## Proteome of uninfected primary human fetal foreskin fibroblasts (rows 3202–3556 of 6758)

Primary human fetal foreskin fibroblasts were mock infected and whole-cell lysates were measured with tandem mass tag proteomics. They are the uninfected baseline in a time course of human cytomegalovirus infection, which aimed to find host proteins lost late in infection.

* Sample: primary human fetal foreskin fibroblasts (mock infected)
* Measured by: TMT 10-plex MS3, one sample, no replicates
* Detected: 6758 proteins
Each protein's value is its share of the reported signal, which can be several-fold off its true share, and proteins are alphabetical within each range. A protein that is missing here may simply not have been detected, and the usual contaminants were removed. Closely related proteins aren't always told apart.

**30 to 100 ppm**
AAMP (Angio-associated migratory cell protein) [Q13685]; ABCB7 (Iron-sulfur clusters transporter ABCB7, mitochondrial) [O75027]; ABHD14B (Putative protein-lysine deacylase ABHD14B) [Q96IU4]; ACAA1 (3-ketoacyl-CoA thiolase, peroxisomal) [P09110]; ACAD8 (Isobutyryl-CoA dehydrogenase, mitochondrial) [Q9UKU7]; ACADS (Short-chain specific acyl-CoA dehydrogenase, mitochondrial) [P16219]; ACADSB (Short/branched chain specific acyl-CoA dehydrogenase, mitochondrial) [P45954]; ACAT2 (Acetyl-CoA acetyltransferase, cytosolic) [Q9BWD1]; ACTR8 (Actin-related protein 8) [Q9H981]; ADA (Adenosine deaminase) [P00813]; ADAM17 (Disintegrin and metalloproteinase domain-containing protein 17) [P78536]; ADARB1 (Double-stranded RNA-specific editase 1) [P78563]; AFF4 (AF4/FMR2 family member 4) [Q9UHB7]; AGRN (Agrin) [O00468]; ANK1 (Ankyrin-1) [P16157]; ANKRD54 (Ankyrin repeat domain-containing protein 54) [Q6NXT1]; AP2S1 (AP-2 complex subunit sigma) [P53680].
APLP2 (Amyloid beta precursor like protein 2) [Q06481]; ARF5 (ADP-ribosylation factor 5) [P84085]; ARHGAP12 (Rho GTPase-activating protein 12) [Q8IWW6]; ARHGAP21 (Rho GTPase-activating protein 21) [Q5T5U3]; ARHGAP29 (Rho GTPase-activating protein 29) [Q52LW3]; ARID4B (AT-rich interactive domain-containing protein 4B) [Q4LE39]; ARMC1 (Armadillo repeat-containing protein 1) [Q9NVT9]; ARPP19 (cAMP-regulated phosphoprotein 19) [P56211]; ARRB2 (Beta-arrestin-2) [P32121]; ATP5ME (ATP synthase F(0) complex subunit e, mitochondrial) [P56385]; ATP5MJ (ATP synthase F(0) complex subunit j, mitochondrial) [P56378]; ATP6AP1 (V-type proton ATPase subunit S1) [Q15904]; ATP6V0A1 (V-type proton ATPase 116 kDa subunit a 1) [Q93050]; ATP9A (Probable phospholipid-transporting ATPase IIA) [O75110]; ATR (Serine/threonine-protein kinase ATR) [Q13535]; ATRN (Attractin) [O75882]; AUP1 (Lipid droplet-regulating VLDL assembly factor AUP1) [Q9Y679].
BAG4 (BAG family molecular chaperone regulator 4) [O95429]; BAIAP2L1 (BAR/IMD domain-containing adapter protein 2-like 1) [Q9UHR4]; BCAT1 (Branched-chain-amino-acid aminotransferase, cytosolic) [P54687]; BDH2 (Dehydrogenase/reductase SDR family member 6) [Q9BUT1]; BICC1 (Protein bicaudal C homolog 1) [Q9H694]; BLVRB (Flavin reductase (NADPH)) [P30043]; BMP1 (Bone morphogenetic protein 1) [P13497]; BOLA2 (BolA-like protein 2) [Q9H3K6]; BRD9 (Bromodomain-containing protein 9) [Q9H8M2]; C9orf78 (Splicing factor C9orf78) [Q9NZ63]; CARS2 (Probable cysteine--tRNA ligase, mitochondrial) [Q9HA77]; CBS (Cystathionine beta-synthase) [P35520]; CCDC12 (Coiled-coil domain-containing protein 12) [Q8WUD4]; CCNH (Cyclin-H) [P51946]; CD276 (CD276 antigen) [Q5ZPR3]; CDC123 (Translation initiation factor eIF2 assembly protein) [O75794]; CDKAL1 (Threonylcarbamoyladenosine tRNA methylthiotransferase) [Q5VV42].
CEP44 (Centrosomal protein of 44 kDa) [Q9C0F1]; CHCHD2 (Coiled-coil-helix-coiled-coil-helix domain-containing protein 2) [Q9Y6H1]; CHD1L (Chromodomain-helicase-DNA-binding protein 1-like) [Q86WJ1]; CHD8 (Chromodomain-helicase-DNA-binding protein 8) [Q9HCK8]; CHLSN (Protein cholesin) [Q9BRJ6]; CHMP2B (Charged multivesicular body protein 2b) [Q9UQN3]; CHMP5 (Charged multivesicular body protein 5) [Q9NZZ3]; CHMP6 (Charged multivesicular body protein 6) [Q96FZ7]; CHP1 (Calcineurin B homologous protein 1) [Q99653]; CHPF2 (Chondroitin sulfate glucuronyltransferase) [Q9P2E5]; CIT (Citron Rho-interacting kinase) [O14578]; CLU (Clusterin) [P10909]; CNPY3 (Protein canopy homolog 3) [Q9BT09]; COL4A1 (Collagen alpha-1(IV) chain) [P02462]; COMMD8 (COMM domain-containing protein 8) [Q9NX08]; COPS8 (COP9 signalosome complex subunit 8) [Q99627]; CORO2B (Coronin-2B) [Q9UQ03].
CORO7 (Coronin-7) [P57737]; CSRP2 (Cysteine and glycine-rich protein 2) [Q16527]; CTBS (Di-N-acetylchitobiase) [Q01459]; CTSZ (Cathepsin Z) [Q9UBR2]; CYRIB (CYFIP-related Rac1 interactor B) [Q9NUQ9]; CZIB (CXXC motif containing zinc binding protein) [Q9NWV4]; DAG1 (Dystroglycan 1) [Q14118]; DAPK1 (Death-associated protein kinase 1) [P53355]; DAZAP1 (DAZ-associated protein 1) [Q96EP5]; DBR1 (Lariat debranching enzyme) [Q9UK59]; DCAF1 (DDB1- and CUL4-associated factor 1) [Q9Y4B6]; DCAF7 (DDB1- and CUL4-associated factor 7) [P61962]; DCAF8 (DDB1- and CUL4-associated factor 8) [Q5TAQ9]; DCAKD (Dephospho-CoA kinase domain-containing protein) [Q8WVC6]; DDX39A (ATP-dependent RNA helicase DDX39A) [O00148]; DDX49 (Probable ATP-dependent RNA helicase DDX49) [Q9Y6V7]; DDX55 (ATP-dependent RNA helicase DDX55) [Q8NHQ9].
DENND4C (DENN domain-containing protein 4C) [Q5VZ89]; DLGAP4 (Disks large-associated protein 4) [Q9Y2H0]; DNAAF5 (Dynein axonemal assembly factor 5) [Q86Y56]; DNAJA3 (DnaJ homolog subfamily A member 3, mitochondrial) [Q96EY1]; DNPEP (Aspartyl aminopeptidase) [Q9ULA0]; DYSF (Dysferlin) [O75923]; ECI1 (Enoyl-CoA delta isomerase 1, mitochondrial) [P42126]; EEF1A1 (Elongation factor 1-alpha 1) [P68104]; EFEMP1 (EGF-containing fibulin-like extracellular matrix protein 1) [Q12805]; EHBP1L1 (EH domain-binding protein 1-like protein 1) [Q8N3D4]; EIF2B4 (Translation initiation factor eIF2B subunit delta) [Q9UI10]; EMC2 (ER membrane protein complex subunit 2) [Q15006]; EMC8 (ER membrane protein complex subunit 8) [O43402]; ENDOD1 (Endonuclease domain-containing 1 protein) [O94919]; ENDOG (Endonuclease G, mitochondrial) [Q14249]; ERAL1 (GTPase Era, mitochondrial) [O75616]; ERCC5 (DNA excision repair protein ERCC-5) [P28715].
ERCC6 (DNA excision repair protein ERCC-6) [Q03468]; ERGIC2 (Endoplasmic reticulum-Golgi intermediate compartment protein 2) [Q96RQ1]; EXOSC1 (Exosome complex component CSL4) [Q9Y3B2]; EXOSC7 (Exosome complex component RRP42) [Q15024]; EXT2 (Exostosin-2) [Q93063]; F3 (Tissue factor) [P13726]; FABP5 (Fatty acid-binding protein 5) [Q01469]; FAF2 (FAS-associated factor 2) [Q96CS3]; FAM114A2 (Protein FAM114A2) [Q9NRY5]; FAM234A (Protein FAM234A) [Q9H0X4]; FASTKD5 (FAST kinase domain-containing protein 5, mitochondrial) [Q7L8L6]; FBXO22 (F-box only protein 22) [Q8NEZ5]; FDPS (Farnesyl pyrophosphate synthase) [P14324]; FDX1 (Adrenodoxin, mitochondrial) [P10109]; FGFR1 (Fibroblast growth factor receptor 1) [P11362]; FLT4 (Vascular endothelial growth factor receptor 3) [P35916]; FNBP4 (Formin-binding protein 4) [Q8N3X1].
FOXK1 (Forkhead box protein K1) [P85037]; FYN (Tyrosine-protein kinase Fyn) [P06241]; GABARAPL1 (Gamma-aminobutyric acid receptor-associated protein-like 1) [Q9H0R8]; GGA3 (ADP-ribosylation factor-binding protein GGA3) [Q9NZ52]; GLA (Alpha-galactosidase A) [P06280]; GLRX (Glutaredoxin-1) [P35754]; GLT8D1 (Glycosyltransferase 8 domain-containing protein 1) [Q68CQ7]; GMDS (GDP-mannose 4,6 dehydratase) [O60547]; GMPPB (Mannose-1-phosphate guanylyltransferase catalytic subunit beta) [Q9Y5P6]; GNPNAT1 (Glucosamine 6-phosphate N-acetyltransferase) [Q96EK6]; GOSR1 (Golgi SNAP receptor complex member 1) [O95249]; GPATCH8 (G patch domain-containing protein 8) [Q9UKJ3]; GPC1 (Glypican-1) [P35052]; GTF2E2 (Transcription initiation factor IIE subunit beta) [P29084]; HACD3 (Very-long-chain (3R)-3-hydroxyacyl-CoA dehydratase 3) [Q9P035]; HCCS (Holocytochrome c-type synthase) [P53701]; HEATR5B (HEAT repeat-containing protein 5B) [Q9P2D3].
HERC1 (Probable E3 ubiquitin-protein ligase HERC1) [Q15751]; HEXIM1 (Protein HEXIM1) [O94992]; HTT (Huntingtin) [P42858]; IDH3G (Isocitrate dehydrogenase [NAD] subunit gamma, mitochondrial) [P51553]; IMPACT (Protein IMPACT) [Q9P2X3]; INTS8 (Integrator complex subunit 8) [Q75QN2]; ITPRID2 (Protein ITPRID2) [P28290]; KCTD9 (BTB/POZ domain-containing protein KCTD9) [Q7L273]; KIAA0319L (Dyslexia-associated protein KIAA0319-like protein) [Q8IZA0]; KIF2C (Kinesin-like protein KIF2C) [Q99661]; KIRREL1 (Kin of IRRE-like protein 1) [Q96J84]; LARP4 (La-related protein 4) [Q71RC2]; LIMS2 (LIM and senescent cell antigen-like-containing domain protein 2) [Q7Z4I7]; LPCAT1 (Lysophosphatidylcholine acyltransferase 1) [Q8NF37]; LRCH2 (Leucine-rich repeat and calponin homology domain-containing protein 2) [Q5VUJ6]; LRCH3 (DISP complex protein LRCH3) [Q96II8]; LSM14A (Protein LSM14 homolog A) [Q8ND56].
LSM2 (U6 snRNA-associated Sm-like protein LSm2) [Q9Y333]; LXN (Latexin) [Q9BS40]; LYN (Tyrosine-protein kinase Lyn) [P07948]; MAIP1 (m-AAA protease-interacting protein 1, mitochondrial) [Q8WWC4]; MAPKAP1 (Target of rapamycin complex 2 subunit MAPKAP1) [Q9BPZ7]; MARF1 (Meiosis regulator and mRNA stability factor 1) [Q9Y4F3]; MB21D2 (Nucleotidyltransferase MB21D2) [Q8IYB1]; MBD2 (Methyl-CpG-binding domain protein 2) [Q9UBB5]; MCU (Calcium uniporter protein, mitochondrial) [Q8NE86]; MECR (Enoyl-[acyl-carrier-protein] reductase, mitochondrial) [Q9BV79]; MED24 (Mediator of RNA polymerase II transcription subunit 24) [O75448]; MEIS2 (Homeobox protein Meis2) [O14770]; METTL16 (RNA N(6)-adenosine-methyltransferase METTL16) [Q86W50]; MGARP (Protein MGARP) [Q8TDB4]; MGLL (Monoglyceride lipase) [Q99685]; MICA (MHC class I polypeptide-related sequence A) [Q29983]; MICALL2 (MICAL-like protein 2) [Q8IY33].
MMS19 (MMS19 nucleotide excision repair protein homolog) [Q96T76]; MNAT1 (CDK-activating kinase assembly factor MAT1) [P51948]; MOB1B (MOB kinase activator 1B) [Q7L9L4]; MOSPD2 (Motile sperm domain-containing protein 2) [Q8NHP6]; MPHOSPH6 (M-phase phosphoprotein 6) [Q99547]; MPHOSPH8 (M-phase phosphoprotein 8) [Q99549]; MRAS (Ras-related protein M-Ras) [O14807]; MRPL14 (Large ribosomal subunit protein uL14m) [Q6P1L8]; MRPL33 (Large ribosomal subunit protein bL33m) [O75394]; MRPL35 (Large ribosomal subunit protein bL35m) [Q9NZE8]; MRPS23 (Small ribosomal subunit protein mS23) [Q9Y3D9]; MRPS26 (Small ribosomal subunit protein mS26) [Q9BYN8]; MTIF2 (Translation initiation factor IF-2, mitochondrial) [P46199]; MTR (Methionine synthase) [Q99707]; MXRA7 (Matrix-remodeling-associated protein 7) [P84157]; MYEF2 (Myelin expression factor 2) [Q9P2K5]; NAE1 (NEDD8-activating enzyme E1 regulatory subunit) [Q13564].
NAXE (NAD(P)H-hydrate epimerase) [Q8NCW5]; NCK1 (SH2/SH3 adapter protein NCK1) [P16333]; NCOA5 (Nuclear receptor coactivator 5) [Q9HCD5]; NDRG1 (Protein NDRG1) [Q92597]; NDUFA8 (NADH dehydrogenase [ubiquinone] 1 alpha subcomplex subunit 8) [P51970]; NDUFB5 (NADH dehydrogenase [ubiquinone] 1 beta subcomplex subunit 5, mitochondrial) [O43674]; NDUFC1 (NADH dehydrogenase [ubiquinone] 1 subunit C1, mitochondrial) [O43677]; NDUFS8 (NADH dehydrogenase [ubiquinone] iron-sulfur protein 8, mitochondrial) [O00217]; NELFCD (Negative elongation factor C/D) [Q8IXH7]; NID1 (Nidogen-1) [P14543]; NOSIP (Nitric oxide synthase-interacting protein) [Q9Y314]; NSD3 (Histone-lysine N-methyltransferase NSD3) [Q9BZ95]; NSUN5 (28S rRNA (cytosine-C(5))-methyltransferase) [Q96P11]; NTM (Neurotrimin) [Q9P121]; NUBP1 (Cytosolic Fe-S cluster assembly factor NUBP1) [P53384]; NUMBL (Numb-like protein) [Q9Y6R0]; NUP35 (Nucleoporin NUP35) [Q8NFH5].
NUP43 (Nucleoporin Nup43) [Q8NFH3]; NUP62 (Nuclear pore glycoprotein p62) [P37198]; NUSAP1 (Nucleolar and spindle-associated protein 1) [Q9BXS6]; OSBPL9 (Oxysterol-binding protein-related protein 9) [Q96SU4]; P3H2 (Prolyl 3-hydroxylase 2) [Q8IVL5]; PAAF1 (Proteasomal ATPase-associated factor 1) [Q9BRP4]; PCCB (Propionyl-CoA carboxylase beta chain, mitochondrial) [P05166]; PCF11 (Pre-mRNA cleavage complex 2 protein Pcf11) [O94913]; PDCL3 (Phosducin-like protein 3) [Q9H2J4]; PDE4DIP (Myomegalin) [Q5VU43]; PDLIM2 (PDZ and LIM domain protein 2) [Q96JY6]; PDXK (Pyridoxal kinase) [O00764]; PEX19 (Peroxisomal biogenesis factor 19) [P40855]; PFDN2 (Prefoldin subunit 2) [Q9UHV9]; PGAM5 (Serine/threonine-protein phosphatase PGAM5, mitochondrial) [Q96HS1]; PGM5 (Phosphoglucomutase-like protein 5) [Q15124]; PGP (Glycerol-3-phosphate phosphatase) [A6NDG6].
PHC2 (Polyhomeotic-like protein 2) [Q8IXK0]; PHF14 (PHD finger protein 14) [O94880]; PIKFYVE (1-phosphatidylinositol 3-phosphate 5-kinase) [Q9Y2I7]; PIN1 (Peptidyl-prolyl cis-trans isomerase NIMA-interacting 1) [Q13526]; PIP4K2C (Phosphatidylinositol 5-phosphate 4-kinase type-2 gamma) [Q8TBX8]; PITHD1 (PITH domain-containing protein 1) [Q9GZP4]; PKD2 (Polycystin-2) [Q13563]; PLCD1 (1-phosphatidylinositol 4,5-bisphosphate phosphodiesterase delta-1) [P51178]; PLEKHM2 (Pleckstrin homology domain-containing family M member 2) [Q8IWE5]; PLPBP (Pyridoxal phosphate homeostasis protein) [O94903]; PLPP3 (Phospholipid phosphatase 3) [O14495]; PMS2 (Mismatch repair endonuclease PMS2) [P54278]; PNKP (Bifunctional polynucleotide phosphatase/kinase) [Q96T60]; PNPO (Pyridoxine-5'-phosphate oxidase) [Q9NVS9]; POGLUT2 (Protein O-glucosyltransferase 2) [Q6UW63]; POLA1 (DNA polymerase alpha catalytic subunit) [P09884]; POLR1C (DNA-directed RNA polymerases I and III subunit RPAC1) [O15160].
POM121 (Nuclear envelope pore membrane protein POM 121) [Q96HA1]; POMGNT1 (Protein O-linked-mannose beta-1,2-N-acetylglucosaminyltransferase 1) [Q8WZA1]; PPAT (Amidophosphoribosyltransferase) [Q06203]; PPIE (Peptidyl-prolyl cis-trans isomerase E) [Q9UNP9]; PPIL2 (RING-type E3 ubiquitin-protein ligase PPIL2) [Q13356]; PPP4C (Serine/threonine-protein phosphatase 4 catalytic subunit) [P60510]; PPP4R1 (Serine/threonine-protein phosphatase 4 regulatory subunit 1) [Q8TF05]; PPP4R3B (Serine/threonine-protein phosphatase 4 regulatory subunit 3B) [Q5MIZ7]; PRCC (Proline-rich protein PRCC) [Q92733]; PRDM2 (PR domain zinc finger protein 2) [Q13029]; PREB (Guanine nucleotide-exchange factor SEC12) [Q9HCU5]; PRKAG2 (5'-AMP-activated protein kinase subunit gamma-2) [Q9UGJ0]; PRKCB (Protein kinase C beta type) [P05771]; PRKCE (Protein kinase C epsilon type) [Q02156]; PTEN (Phosphatidylinositol 3,4,5-trisphosphate 3-phosphatase and dual-specificity protein phosphatase PTEN) [P60484]; PTGR3 (Prostaglandin reductase 3) [Q8N4Q0]; PUDP (Pseudouridine-5'-phosphatase) [Q08623].
PYM1 (Partner of Y14 and mago) [Q9BRP8]; RAB2A (Ras-related protein Rab-2A) [P61019]; RAB4A (Ras-related protein Rab-4A) [P20338]; RAB4B (Ras-related protein Rab-4B) [P61018]; RAB5B (Ras-related protein Rab-5B) [P61020]; RAD23A (UV excision repair protein RAD23 homolog A) [P54725]; RASSF8 (Ras association domain-containing protein 8) [Q8NHQ8]; RBFOX2 (RNA binding protein fox-1 homolog 2) [O43251]; RBIS (Ribosomal biogenesis factor) [Q8N0T1]; RBM7 (RNA-binding protein 7) [Q9Y580]; RBX1 (E3 ubiquitin-protein ligase RBX1) [P62877]; RDH14 (Retinol dehydrogenase 14) [Q9HBH5]; RHOT1 (Mitochondrial Rho GTPase 1) [Q8IXI2]; RHOT2 (Mitochondrial Rho GTPase 2) [Q8IXI1]; RIN1 (Ras and Rab interactor 1) [Q13671]; RING1 (E3 ubiquitin-protein ligase RING1) [Q06587]; RIOK2 (Serine/threonine-protein kinase RIO2) [Q9BVS4].
RIOK3 (Serine/threonine-protein kinase RIO3) [O14730]; RPS6KA1 (Ribosomal protein S6 kinase alpha-1) [Q15418]; RRP9 (U3 small nucleolar RNA-interacting protein 2) [O43818]; RSBN1L (Lysine-specific demethylase RSBN1L) [Q6PCB5]; RUFY3 (Protein RUFY3) [Q7L099]; SAP18 (Histone deacetylase complex subunit SAP18) [O00422]; SAR1A (Small COPII coat GTPase SAR1A) [Q9NR31]; SEC23B (Protein transport protein Sec23B) [Q15437]; SENP3 (Sentrin-specific protease 3) [Q9H4L4]; SHCBP1 (SHC SH2 domain-binding protein 1) [Q8NEM2]; SIRPA (Tyrosine-protein phosphatase non-receptor type substrate 1) [P78324]; SLC12A6 (Solute carrier family 12 member 6) [Q9UHW9]; SLC2A1 (Solute carrier family 2, facilitated glucose transporter member 1) [P11166]; SLC39A10 (Zinc transporter ZIP10) [Q9ULF5]; SMARCAL1 (SWI/SNF-related matrix-associated actin-dependent regulator of chromatin subfamily A-like protein 1) [Q9NZC9]; SNTB1 (Beta-1-syntrophin) [Q13884]; SNU13 (NHP2-like protein 1) [P55769].
SNX33 (Sorting nexin-33) [Q8WV41]; SPR (Sepiapterin reductase) [P35270]; SPRY4 (Protein sprouty homolog 4) [Q9C004]; SQLE (Squalene monooxygenase) [Q14534]; SRGAP2 (SLIT-ROBO Rho GTPase-activating protein 2) [O75044]; SRP19 (Signal recognition particle 19 kDa protein) [P09132]; STAM2 (Signal transducing adapter molecule 2) [O75886]; STOML2 (Stomatin-like protein 2, mitochondrial) [Q9UJZ1]; STX7 (Syntaxin-7) [O15400]; TACC2 (Transforming acidic coiled-coil-containing protein 2) [O95359]; TAF2 (Transcription initiation factor TFIID subunit 2) [Q6P1X5]; TAMM41 (Phosphatidate cytidylyltransferase, mitochondrial) [Q96BW9]; TANC2 (Protein TANC2) [Q9HCD6]; TAOK3 (Serine/threonine-protein kinase TAO3) [Q9H2K8]; TBC1D9B (TBC1 domain family member 9B) [Q66K14]; TBL1XR1 (F-box-like/WD repeat-containing protein TBL1XR1) [Q9BZK7]; TCF25 (Ribosome quality control complex subunit TCF25) [Q9BQ70].
TDP1 (Tyrosyl-DNA phosphodiesterase 1) [Q9NUW8]; TELO2 (Telomere length regulation protein TEL2 homolog) [Q9Y4R8]; TGFB1 (Transforming growth factor beta-1 proprotein) [P01137]; TGFBR2 (TGF-beta receptor type-2) [P37173]; TGFBRAP1 (Transforming growth factor-beta receptor-associated protein 1) [Q8WUH2]; THG1L (Probable tRNA(His) guanylyltransferase) [Q9NWX6]; THOC7 (THO complex subunit 7) [Q6I9Y2]; TICRR (Treslin) [Q7Z2Z1]; TIMM8A (Mitochondrial import inner membrane translocase subunit Tim8 A) [O60220]; TIMMDC1 (Complex I assembly factor TIMMDC1, mitochondrial) [Q9NPL8]; TIPRL (TIP41-like protein) [O75663]; TLK1 (Serine/threonine-protein kinase tousled-like 1) [Q9UKI8]; TMED3 (Transmembrane emp24 domain-containing protein 3) [Q9Y3Q3]; TMEM11 (Transmembrane protein 11, mitochondrial) [P17152]; TMEM181 (Transmembrane protein 181) [Q9P2C4]; TNFAIP8 (Tumor necrosis factor alpha-induced protein 8) [O95379]; TOLLIP (Toll-interacting protein) [Q9H0E2].
TOMM5 (Mitochondrial import receptor subunit TOM5 homolog) [Q8N4H5]; TRIM16 (Tripartite motif-containing protein 16) [O95361]; TRIM22 (E3 ubiquitin-protein ligase TRIM22) [Q8IYM9]; TRIM26 (Tripartite motif-containing protein 26) [Q12899]; TRMT1 (tRNA (guanine(26)-N(2))-dimethyltransferase) [Q9NXH9]; TTC13 (Tetratricopeptide repeat protein 13) [Q8NBP0]; TTC27 (Tetratricopeptide repeat protein 27) [Q6P3X3]; TTC4 (Tetratricopeptide repeat protein 4) [O95801]; TTC7B (Tetratricopeptide repeat protein 7B) [Q86TV6]; UBAP2 (Ubiquitin-associated protein 2) [Q5T6F2]; UBE2G1 (Ubiquitin-conjugating enzyme E2 G1) [P62253]; UBE2V2 (Ubiquitin-conjugating enzyme E2 variant 2) [Q15819]; UBE3C (Ubiquitin-protein ligase E3C) [Q15386]; UBR1 (E3 ubiquitin-protein ligase UBR1) [Q8IWV7]; UCK1 (Uridine-cytidine kinase 1) [Q9HA47]; UFSP2 (Ufm1-specific protease 2) [Q9NUQ7]; UHRF1 (E3 ubiquitin-protein ligase UHRF1) [Q96T88].
USE1 (Vesicle transport protein USE1) [Q9NZ43]; USP19 (Ubiquitin carboxyl-terminal hydrolase 19) [O94966]; UTP18 (U3 small nucleolar RNA-associated protein 18 homolog) [Q9Y5J1]; UVRAG (UV radiation resistance-associated gene protein) [Q9P2Y5]; VIPAS39 (Spermatogenesis-defective protein 39 homolog) [Q9H9C1]; WASHC3 (WASH complex subunit 3) [Q9Y3C0]; YES1 (Tyrosine-protein kinase Yes) [P07947]; YTHDC2 (3'-5' RNA helicase YTHDC2) [Q9H6S0]; ZC3H13 (Zinc finger CCCH domain-containing protein 13) [Q5T200]; ZCCHC8 (Zinc finger CCHC domain-containing protein 8) [Q6NZY4]; ZEB2 (Zinc finger E-box-binding homeobox 2) [O60315]; ZFYVE1 (Zinc finger FYVE domain-containing protein 1) [Q9HBF4]; ZNF148 (Zinc finger protein 148) [Q9UQR1]; ZNF318 (Zinc finger protein 318) [Q5VUA4]; ZNHIT6 (Box C/D snoRNA protein 1) [Q9NWK9].